Caenorhabditis elegans CELE_Y53G8B.2 (Acyltransferase) [Q9N4S3]

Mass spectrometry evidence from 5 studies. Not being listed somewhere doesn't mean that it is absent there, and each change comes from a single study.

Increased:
  day 6 vs day 0, wild type, in insoluble protein aggregates from Caenorhabditis elegans: 1.8x (n=3)
  adult day 12 vs adult day 2, both control RNAi, in whole adult Caenorhabditis elegans worms fed E. coli HT115: 3.9x (n=5)
  vhl-1(ok161) mutant vs wild type, in young adult Caenorhabditis elegans worms: 2.2x (n=3)

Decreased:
  added Sip1 vs no added chaperone, in soluble fraction of lysate from non-synchronized hsp-17 deletion Caenorhabditis elegans heated at 37 °C: 1.6x (n=4)
  200 µg/mL silica nanoparticles vs water mock control, in whole 4-day-old adult Caenorhabditis elegans EG1285 unc-47p::GFP GABAergic reporter worms: 2.3x (n=6)